Crude mitochondrial fraction from mouse brown adipose tissue at thermoneutrality [1-178 of 712]

Crude mitochondria were isolated from interscapular brown adipose tissue of wild-type mice housed at thermoneutrality (30 °C). At this temperature brown fat does not need to make heat and is relatively inactive. These animals serve as the baseline for a cold-exposure time course. The crude fraction also contains ER, lipid-droplet and cytosolic material.

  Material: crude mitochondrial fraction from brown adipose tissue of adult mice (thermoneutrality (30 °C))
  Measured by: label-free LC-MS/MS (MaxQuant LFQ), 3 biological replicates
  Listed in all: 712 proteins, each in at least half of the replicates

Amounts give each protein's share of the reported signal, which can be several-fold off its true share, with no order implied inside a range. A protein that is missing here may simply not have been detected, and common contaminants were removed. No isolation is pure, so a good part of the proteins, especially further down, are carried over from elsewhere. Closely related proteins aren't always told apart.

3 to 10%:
Acaa2 (3-ketoacyl-CoA thiolase, mitochondrial) [Q8BWT1]: usual location: mitochondrion; Aco2 (Aconitate hydratase, mitochondrial) [Q99KI0]: usual location: mitochondrion; Hadha (Trifunctional enzyme subunit alpha, mitochondrial) [Q8BMS1]: usual location: mitochondrion.

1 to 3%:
Acadl (Long-chain specific acyl-CoA dehydrogenase, mitochondrial) [P51174]: usual location: mitochondrion; Acadm (Medium-chain specific acyl-CoA dehydrogenase, mitochondrial) [P45952]: usual location: mitochondrion; Acadvl (Very long-chain specific acyl-CoA dehydrogenase, mitochondrial) [P50544]: usual location: mitochondrion; Acat1 (Acetyl-CoA acetyltransferase, mitochondrial) [Q8QZT1]: usual location: mitochondrion; Aldh6a1 (Methylmalonate-semialdehyde/malonate-semialdehyde dehydrogenase [acylating], mitochondrial) [Q9EQ20]: usual location: mitochondrion; Cs (Citrate synthase, mitochondrial) [Q9CZU6]: usual location: mitochondrion; Dlat (Dihydrolipoyllysine-residue acetyltransferase component of pyruvate dehydrogenase complex, mitochondrial) [Q8BMF4]: usual location: mitochondrion; Echs1 (Enoyl-CoA hydratase, mitochondrial) [Q8BH95]: usual location: mitochondrion.
Etfa (Electron transfer flavoprotein subunit alpha, mitochondrial) [Q99LC5]: usual location: mitochondrion; Etfb (Electron transfer flavoprotein subunit beta) [Q9DCW4]: usual location: mitochondrion; Gpd2 (Glycerol-3-phosphate dehydrogenase, mitochondrial) [Q64521]: usual location: mitochondrion; Hadh (Hydroxyacyl-coenzyme A dehydrogenase, mitochondrial) [Q61425]: usual location: mitochondrion and nucleus; Hadhb (Trifunctional enzyme subunit beta, mitochondrial) [Q99JY0]: usual location: mitochondrion and endoplasmic reticulum; Hspa9 (Stress-70 protein, mitochondrial) [P38647]: usual location: mitochondrion and nucleus; Hspd1 (60 kDa heat shock protein, mitochondrial) [P63038]: usual location: mitochondrion; Idh3a (Isocitrate dehydrogenase [NAD] subunit alpha, mitochondrial) [Q9D6R2]: usual location: mitochondrion.
Mdh2 (Malate dehydrogenase, mitochondrial) [P08249]: usual location: mitochondrion; Ogdh (2-oxoglutarate dehydrogenase complex component E1) [Q60597]: usual location: mitochondrion and nucleus; Sucla2 (Succinate--CoA ligase [ADP-forming] subunit beta, mitochondrial) [Q9Z2I9]: usual location: mitochondrion; Uqcrc1 (Cytochrome b-c1 complex subunit 1, mitochondrial) [Q9CZ13]: usual location: mitochondrion; Uqcrc2 (Cytochrome b-c1 complex subunit 2, mitochondrial) [Q9DB77]: usual location: mitochondrion.

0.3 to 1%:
Acads (Short-chain specific acyl-CoA dehydrogenase, mitochondrial) [Q07417]: usual location: mitochondrion; Acsl1 (Long-chain-fatty-acid--CoA ligase 1) [P41216]: usual location: mitochondrion and peroxisome; Aldh2 (Aldehyde dehydrogenase, mitochondrial) [P47738]: usual location: mitochondrion; Atp5f1a (ATP synthase F(1) complex subunit alpha, mitochondrial) [Q03265]: usual location: mitochondrion and cell membrane; Atp5f1b (ATP synthase F(1) complex catalytic subunit beta, mitochondrial) [P56480]: usual location: mitochondrion; Ces1d (Carboxylesterase 1D) [Q8VCT4]: usual location: endoplasmic reticulum and cytoplasm; Coq8a (Atypical kinase COQ8A, mitochondrial) [Q60936]: usual location: mitochondrion; Cox4i1 (Cytochrome c oxidase subunit 4 isoform 1, mitochondrial) [P19783]: usual location: mitochondrion; Cox5a (Cytochrome c oxidase subunit 5A, mitochondrial) [P12787]: usual location: mitochondrion; Cox5b (Cytochrome c oxidase subunit 5B, mitochondrial) [P19536]: usual location: mitochondrion; Cox6b1 (Cytochrome c oxidase subunit 6B1) [P56391]: usual location: mitochondrion; Cox6c (Cytochrome c oxidase subunit 6C) [Q9CPQ1]: usual location: mitochondrion; Cpt2 (Carnitine O-palmitoyltransferase 2, mitochondrial) [P52825]: usual location: mitochondrion; Crat (Carnitine O-acetyltransferase) [P47934]: usual location: endoplasmic reticulum and peroxisome; Cyc1 (Cytochrome c1, heme protein, mitochondrial) [Q9D0M3]: usual location: mitochondrion.
Decr1 (2,4-dienoyl-CoA reductase [(3E)-enoyl-CoA-producing], mitochondrial) [Q9CQ62]: usual location: mitochondrion; Dld (Dihydrolipoyl dehydrogenase, mitochondrial) [O08749]: usual location: mitochondrion and nucleus; Dlst (Dihydrolipoyllysine-residue succinyltransferase component of 2-oxoglutarate dehydrogenase complex, mitochondrial) [Q9D2G2]: usual location: mitochondrion and nucleus; Ech1 (Delta(3,5)-Delta(2,4)-dienoyl-CoA isomerase, mitochondrial) [O35459]: usual location: mitochondrion and peroxisome; Eci1 (Enoyl-CoA delta isomerase 1, mitochondrial) [P42125]: usual location: mitochondrion; Etfdh (Electron transfer flavoprotein-ubiquinone oxidoreductase, mitochondrial) [Q921G7]: usual location: mitochondrion; Fh (Fumarate hydratase, mitochondrial) [P97807]: usual location: mitochondrion and cytoplasm; Gatd3 (Glutamine amidotransferase-like class 1 domain-containing protein 3, mitochondrial) [Q9D172]: usual location: mitochondrion; Idh2 (Isocitrate dehydrogenase [NADP], mitochondrial) [P54071]: usual location: mitochondrion; Idh3b (Isocitrate dehydrogenase) [Q91VA7]; Immt (MICOS complex subunit Mic60) [Q8CAQ8]: usual location: mitochondrion; Mecr (Enoyl-[acyl-carrier-protein] reductase, mitochondrial) [Q9DCS3]: usual location: mitochondrion; Mtco2 (Cytochrome c oxidase subunit 2) [P00405]: usual location: mitochondrion; Ndufa4 (Cytochrome c oxidase subunit NDUFA4) [Q62425]: usual location: mitochondrion; Ndufs1 (NADH-ubiquinone oxidoreductase 75 kDa subunit, mitochondrial) [Q91VD9]: usual location: mitochondrion.
Pc (Pyruvate carboxylase, mitochondrial) [Q05920]: usual location: mitochondrion; Pcca (Propionyl-CoA carboxylase alpha chain, mitochondrial) [Q91ZA3]: usual location: mitochondrion; Pdha1 (Pyruvate dehydrogenase E1 component subunit alpha, somatic form, mitochondrial) [P35486]: usual location: mitochondrion; Pdhb (Pyruvate dehydrogenase E1 component subunit beta, mitochondrial) [Q9D051]: usual location: mitochondrion; Phb1 (Prohibitin 1) [P67778]: usual location: mitochondrion and nucleus; Sdha (Succinate dehydrogenase [ubiquinone] flavoprotein subunit, mitochondrial) [Q8K2B3]: usual location: mitochondrion; Sdhb (Succinate dehydrogenase [ubiquinone] iron-sulfur subunit, mitochondrial) [Q9CQA3]: usual location: mitochondrion; Slc25a5 (ADP/ATP translocase 2) [P51881]: usual location: mitochondrion and membrane; Sod2 (Superoxide dismutase [Mn], mitochondrial) [P09671]: usual location: mitochondrion; Suclg1 (Succinate--CoA ligase [ADP/GDP-forming] subunit alpha, mitochondrial) [Q9WUM5]: usual location: mitochondrion; Tufm (Elongation factor Tu, mitochondrial) [Q8BFR5]: usual location: mitochondrion; Ucp1 (Mitochondrial brown fat uncoupling protein 1) [P12242]: usual location: mitochondrion; Uqcrb (Cytochrome b-c1 complex subunit 7) [Q9D855]: usual location: mitochondrion; Uqcrfs1 (Cytochrome b-c1 complex subunit Rieske, mitochondrial) [Q9CR68]: usual location: mitochondrion.

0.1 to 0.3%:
Actg1 (Actin, cytoplasmic 2) [P63260]: usual location: cytoplasm and cytoskeleton; Aifm1 (Apoptosis-inducing factor 1, mitochondrial) [Q9Z0X1]: usual location: mitochondrion and cytoplasm; Ak3 (GTP:AMP phosphotransferase AK3, mitochondrial) [Q9WTP7]: usual location: mitochondrion; Alb (Albumin) [P07724]: usual location: secreted; Aldh4a1 (Delta-1-pyrroline-5-carboxylate dehydrogenase, mitochondrial) [Q8CHT0]: usual location: mitochondrion; C1qbp (Complement component 1 Q subcomponent-binding protein, mitochondrial) [O35658]: usual location: mitochondrion and nucleus; Chchd3 (MICOS complex subunit Mic19) [Q9CRB9]: usual location: mitochondrion and cytoplasm; Clybl (Citramalyl-CoA lyase, mitochondrial) [Q8R4N0]: usual location: mitochondrion; Coq9 (Ubiquinone biosynthesis protein COQ9, mitochondrial) [Q8K1Z0]: usual location: mitochondrion; Cox6a1 (Cytochrome c oxidase subunit 6A1, mitochondrial) [P43024]: usual location: mitochondrion; Cox7a1 (Cytochrome c oxidase subunit 7A1, mitochondrial) [P56392]: usual location: mitochondrion; Cox7c (Cytochrome c oxidase subunit 7C, mitochondrial) [P17665]: usual location: mitochondrion; Cpt1b (Carnitine O-palmitoyltransferase 1, muscle isoform) [Q924X2]: usual location: mitochondrion; Ctsb (Cathepsin B) [P10605]: usual location: lysosome and melanosome.
Ctsd (Cathepsin D) [P18242]: usual location: lysosome and melanosome; Cycs (Cytochrome c, somatic) [P62897]: usual location: mitochondrion; Dbt (Lipoamide acyltransferase component of branched-chain alpha-keto acid dehydrogenase complex, mitochondrial) [P53395]: usual location: mitochondrion; Ehd2 (EH domain-containing protein 2) [Q8BH64]: usual location: cell membrane and membrane; Fabp4 (Fatty acid-binding protein, adipocyte) [P04117]: usual location: cytoplasm and nucleus; Glud1 (Glutamate dehydrogenase 1, mitochondrial) [P26443]: usual location: mitochondrion and endoplasmic reticulum; Hba (Hemoglobin subunit alpha) [P01942]; Hibadh (3-hydroxyisobutyrate dehydrogenase, mitochondrial) [Q99L13]: usual location: mitochondrion; Hibch (3-hydroxyisobutyryl-CoA hydrolase, mitochondrial) [Q8QZS1]: usual location: mitochondrion; Hsd17b10 (3-hydroxyacyl-CoA dehydrogenase type-2) [O08756]: usual location: mitochondrion; Hsd17b8 ((3R)-3-hydroxyacyl-CoA dehydrogenase) [P50171]: usual location: mitochondrion; Hsdl2 (Hydroxysteroid dehydrogenase-like protein 2) [Q2TPA8]: usual location: peroxisome and mitochondrion; Hspe1 (10 kDa heat shock protein, mitochondrial) [Q64433]: usual location: mitochondrion; Idh3g (Isocitrate dehydrogenase [NAD] subunit gamma 1, mitochondrial) [P70404]: usual location: mitochondrion.
Ivd (Isovaleryl-CoA dehydrogenase, mitochondrial) [Q9JHI5]: usual location: mitochondrion; Letm1 (Mitochondrial proton/calcium exchanger protein) [Q9Z2I0]: usual location: mitochondrion; Letmd1 (LETM1 domain-containing protein 1) [Q924L1]: usual location: mitochondrion and nucleus; Lrpprc (Leucine-rich PPR motif-containing protein, mitochondrial) [Q6PB66]: usual location: mitochondrion and nucleus; Mccc1 (Methylcrotonoyl-CoA carboxylase subunit alpha, mitochondrial) [Q99MR8]: usual location: mitochondrion; Mccc2 (Methylcrotonoyl-CoA carboxylase beta chain, mitochondrial) [Q3ULD5]: usual location: mitochondrion; Mmut (Methylmalonyl-CoA mutase, mitochondrial) [P16332]: usual location: mitochondrion and cytoplasm; Ndufa10 (NADH dehydrogenase [ubiquinone] 1 alpha subcomplex subunit 10, mitochondrial) [Q99LC3]: usual location: mitochondrion; Ndufa12 (NADH dehydrogenase [ubiquinone] 1 alpha subcomplex subunit 12) [Q7TMF3]: usual location: mitochondrion; Ndufa2 (NADH dehydrogenase [ubiquinone] 1 alpha subcomplex subunit 2) [Q9CQ75]: usual location: mitochondrion; Ndufa5 (NADH dehydrogenase [ubiquinone] 1 alpha subcomplex subunit 5) [Q9CPP6]: usual location: mitochondrion; Ndufa8 (NADH dehydrogenase [ubiquinone] 1 alpha subcomplex subunit 8) [Q9DCJ5]: usual location: mitochondrion; Ndufa9 (NADH dehydrogenase [ubiquinone] 1 alpha subcomplex subunit 9, mitochondrial) [Q9DC69]: usual location: mitochondrion; Ndufab1 (Acyl carrier protein, mitochondrial) [Q9CR21]: usual location: mitochondrion.
Ndufb10 (NADH dehydrogenase [ubiquinone] 1 beta subcomplex subunit 10) [Q9DCS9]: usual location: mitochondrion; Ndufb4 (NADH dehydrogenase [ubiquinone] 1 beta subcomplex subunit 4) [Q9CQC7]: usual location: mitochondrion; Ndufs2 (NADH dehydrogenase [ubiquinone] iron-sulfur protein 2, mitochondrial) [Q91WD5]: usual location: mitochondrion; Ndufs3 (NADH dehydrogenase [ubiquinone] iron-sulfur protein 3, mitochondrial) [Q9DCT2]: usual location: mitochondrion; Ndufs4 (NADH dehydrogenase [ubiquinone] iron-sulfur protein 4, mitochondrial) [Q9CXZ1]: usual location: mitochondrion; Ndufs6 (NADH dehydrogenase [ubiquinone] iron-sulfur protein 6, mitochondrial) [P52503]: usual location: mitochondrion; Ndufv1 (NADH dehydrogenase [ubiquinone] flavoprotein 1, mitochondrial) [Q91YT0]: usual location: mitochondrion; Ndufv2 (NADH dehydrogenase [ubiquinone] flavoprotein 2, mitochondrial) [Q9D6J6]: usual location: mitochondrion; Opa1 (Dynamin-like GTPase OPA1, mitochondrial) [P58281]: usual location: mitochondrion; Oxct1 (Succinyl-CoA:3-ketoacid coenzyme A transferase 1, mitochondrial) [Q9D0K2]: usual location: mitochondrion; Pccb (Propionyl-CoA carboxylase beta chain, mitochondrial) [Q99MN9]: usual location: mitochondrion; Pdhx (Pyruvate dehydrogenase protein X component, mitochondrial) [Q8BKZ9]: usual location: mitochondrion; Phb2 (Prohibitin-2) [O35129]: usual location: mitochondrion and cytoplasm; Pkm (Pyruvate kinase PKM) [P52480]: usual location: cytoplasm and nucleus.
Prdx3 (Thioredoxin-dependent peroxide reductase, mitochondrial) [P20108]: usual location: mitochondrion and cytoplasm; Prdx5 (Peroxiredoxin-5, mitochondrial) [P99029]: usual location: mitochondrion and cytoplasm; Samm50 (Sorting and assembly machinery component 50 homolog) [Q8BGH2]: usual location: mitochondrion and cytoplasm; Slc25a1 (Tricarboxylate transport protein, mitochondrial) [Q8JZU2]: usual location: mitochondrion; Slc25a20 (Mitochondrial carnitine/acylcarnitine carrier protein) [Q9Z2Z6]: usual location: mitochondrion; Slc25a3 (Solute carrier family 25 member 3) [Q8VEM8]: usual location: mitochondrion; Slc25a4 (ADP/ATP translocase 1) [P48962]: usual location: mitochondrion and membrane; Suclg2 (Succinate--CoA ligase [GDP-forming] subunit beta, mitochondrial) [Q9Z2I8]: usual location: mitochondrion; Trap1 (Heat shock protein 75 kDa, mitochondrial) [Q9CQN1]: usual location: mitochondrion; Uqcr10 (Cytochrome b-c1 complex subunit 9) [Q8R1I1]: usual location: mitochondrion; Uqcrh (Cytochrome b-c1 complex subunit 6, mitochondrial) [P99028]: usual location: mitochondrion; Uqcrq (Cytochrome b-c1 complex subunit 8) [Q9CQ69]: usual location: mitochondrion; Vdac1 (Non-selective voltage-gated ion channel VDAC1) [Q60932]: usual location: mitochondrion and cell membrane; Vdac2 (Non-selective voltage-gated ion channel VDAC2) [Q60930]: usual location: mitochondrion and membrane.

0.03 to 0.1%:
Acad10 (Acyl-CoA dehydrogenase family member 10) [Q8K370]; Acadsb (Short/branched chain specific acyl-CoA dehydrogenase, mitochondrial) [Q9DBL1]: usual location: mitochondrion; Acot13 (Acyl-coenzyme A thioesterase 13) [Q9CQR4]: usual location: cytoplasm and cytosol; Acot2 (Acyl-coenzyme A thioesterase 2, mitochondrial) [Q9QYR9]: usual location: mitochondrion; Apoo (MICOS complex subunit Mic26) [Q9DCZ4]: usual location: mitochondrion and endoplasmic reticulum; Atp5pd (ATP synthase peripheral stalk subunit d, mitochondrial) [Q9DCX2]: usual location: mitochondrion; Atp5po (ATP synthase peripheral stalk subunit OSCP, mitochondrial) [Q9DB20]: usual location: mitochondrion; Bcat2 (Branched-chain-amino-acid aminotransferase, mitochondrial) [O35855]: usual location: mitochondrion; Bckdha (2-oxoisovalerate dehydrogenase subunit alpha, mitochondrial) [P50136]: usual location: mitochondrion; Cd36 (Platelet glycoprotein 4) [Q08857]: usual location: cell membrane and apical cell membrane; Cisd1 (CDGSH iron-sulfur domain-containing protein 1) [Q91WS0]: usual location: mitochondrion; Cox7a2 (Cytochrome c oxidase subunit 7A2, mitochondrial) [P48771]: usual location: mitochondrion; Eci2 (Enoyl-CoA delta isomerase 2) [Q9WUR2]: usual location: mitochondrion and peroxisome.
Fahd2a (Oxaloacetate tautomerase Fahd2a, mitochondrial) [Q3TC72]: usual location: mitochondrion; Got2 (Aspartate aminotransferase, mitochondrial) [P05202]: usual location: mitochondrion and cell membrane; Gpd1 (Glycerol-3-phosphate dehydrogenase [NAD(+)], cytoplasmic) [P13707]: usual location: cytoplasm; Hspa5 (Endoplasmic reticulum chaperone BiP) [P20029]: usual location: endoplasmic reticulum and melanosome; Isoc2a (Isochorismatase domain-containing protein 2A) [P85094]: usual location: cytoplasm and nucleus; Lonp1 (Lon protease homolog, mitochondrial) [Q8CGK3]: usual location: mitochondrion; Macrod1 (ADP-ribose glycohydrolase MACROD1) [Q922B1]: usual location: nucleus; Mpc2 (Mitochondrial pyruvate carrier 2) [Q9D023]: usual location: mitochondrion; Mrpl41 (Large ribosomal subunit protein mL41) [Q9CQN7]: usual location: mitochondrion; Mtx2 (Metaxin-2) [O88441]: usual location: mitochondrion; Myh4 (Myosin-4) [Q5SX39]: usual location: cytoplasm and myofibril; Ndufa13 (NADH dehydrogenase [ubiquinone] 1 alpha subcomplex subunit 13) [Q9ERS2]: usual location: mitochondrion and nucleus; Ndufa6 (NADH dehydrogenase [ubiquinone] 1 alpha subcomplex subunit 6) [Q9CQZ5]: usual location: mitochondrion.
Ndufa7 (NADH dehydrogenase [ubiquinone] 1 alpha subcomplex subunit 7) [Q9Z1P6]: usual location: mitochondrion; Ndufb5 (NADH dehydrogenase [ubiquinone] 1 beta subcomplex subunit 5, mitochondrial) [Q9CQH3]: usual location: mitochondrion; Ndufb7 (NADH dehydrogenase [ubiquinone] 1 beta subcomplex subunit 7) [Q9CR61]: usual location: mitochondrion; Ndufb8 (NADH dehydrogenase [ubiquinone] 1 beta subcomplex subunit 8, mitochondrial) [Q9D6J5]: usual location: mitochondrion; Ndufb9 (NADH dehydrogenase [ubiquinone] 1 beta subcomplex subunit 9) [Q9CQJ8]: usual location: mitochondrion; Ndufs5 (NADH dehydrogenase [ubiquinone] iron-sulfur protein 5) [Q99LY9]: usual location: mitochondrion; Ndufv3 (NADH:ubiquinone oxidoreductase core subunit V3) [Q3U422]; Pdk2 ([Pyruvate dehydrogenase (acetyl-transferring)] kinase isozyme 2, mitochondrial) [Q9JK42]: usual location: mitochondrion; Plin1 (Perilipin-1) [Q8CGN5]: usual location: endoplasmic reticulum and lipid droplet; Slc25a11 (Mitochondrial 2-oxoglutarate/malate carrier protein) [Q9CR62]: usual location: mitochondrion; Taldo1 (Transaldolase) [Q93092]: usual location: nucleus and cytoplasm; Timm44 (Mitochondrial import inner membrane translocase subunit TIM44) [O35857]: usual location: mitochondrion; Vim (Vimentin) [P20152]: usual location: cytoplasm and cytoskeleton.
Vwa8 (von Willebrand factor A domain-containing protein 8) [Q8CC88]: usual location: mitochondrion.

TCA-cycle enzymes (aconitase, malate dehydrogenase, citrate synthase) and fatty-acid β-oxidation enzymes make up most of the top of the list.